Metabolites identified in mock-infected human A549 lung epithelial cells

A549 cells, a human lung adenocarcinoma line with alveolar epithelial features, were mock-infected with culture medium alone and kept at 33 °C for four days. They serve as the uninfected control for infection with Rickettsia parkeri, an obligate intracellular bacterium. The cells were washed with saline, scraped, and extracted in cold methanol for polar metabolite and lipid profiling.

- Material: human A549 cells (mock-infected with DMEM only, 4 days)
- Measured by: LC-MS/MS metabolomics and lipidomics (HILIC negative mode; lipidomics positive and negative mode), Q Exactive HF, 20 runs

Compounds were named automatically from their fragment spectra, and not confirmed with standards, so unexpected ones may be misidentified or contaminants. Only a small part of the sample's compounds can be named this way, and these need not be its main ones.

- 5'-Methylthioadenosine  identified in 10 of 20 runs
- Guanine  identified in 10 of 20 runs
- S-Adenosylhomocysteine  identified in 10 of 20 runs
- Valylphenylalanine  identified in 6 of 20 runs
- 1-Methylnicotinamide  identified in 5 of 20 runs
- Adenosine  identified in 5 of 20 runs
- Asp-Glu  identified in 5 of 20 runs
- CAR 2:0  identified in 5 of 20 runs
- Carnosine  identified in 5 of 20 runs
- CDP-choline  identified in 5 of 20 runs
- gamma-Glutamylglutamic acid  identified in 5 of 20 runs
- Glycerophosphocholine  identified in 5 of 20 runs
- Guanosine  identified in 5 of 20 runs
- Methionine sulfoxide  identified in 5 of 20 runs
- N-Acetylhistidine  identified in 5 of 20 runs
- N1-Acetylspermidine  identified in 5 of 20 runs
- N6,N6,N6-Trimethyllysine  identified in 5 of 20 runs
- N6,N6-Dimethyllysine  identified in 5 of 20 runs
- Phosphocreatine  identified in 5 of 20 runs
- S-Adenosylmethionine  identified in 5 of 20 runs
- SDMA  identified in 5 of 20 runs
- Taurine  identified in 5 of 20 runs
- Threonic acid  identified in 5 of 20 runs
- Val-Glu  identified in 5 of 20 runs
- Adenine  identified in 4 of 20 runs
- Allantoin  identified in 4 of 20 runs
- gamma-Glutamylalanine  identified in 4 of 20 runs
- IMP  identified in 4 of 20 runs
- N-Acetylmethionine  identified in 4 of 20 runs
- N8-Acetylspermidine  identified in 4 of 20 runs
- Nicotinamide riboside  identified in 4 of 20 runs
- Phe-Phe  identified in 4 of 20 runs
- GDP  identified in 3 of 20 runs
- Homoarginine  identified in 3 of 20 runs
- N-Acetylputrescine  identified in 3 of 20 runs
- Putrescine  identified in 3 of 20 runs
- 7-Methylguanine  identified in 2 of 20 runs
- Agmatine  identified in 2 of 20 runs
- Glyceric acid  identified in 2 of 20 runs
- Malic acid  identified in 2 of 20 runs
- N-Formylmethionine  identified in 2 of 20 runs
- N-Methyllysine  identified in 2 of 20 runs

Several metabolites of the methionine cycle and polyamine pathway appear, including S-adenosylmethionine, S-adenosylhomocysteine, 5'-methylthioadenosine, putrescine and acetylated spermidines. Methylated lysines and symmetric dimethylarginine are also present; these are typically released when methylated proteins are degraded.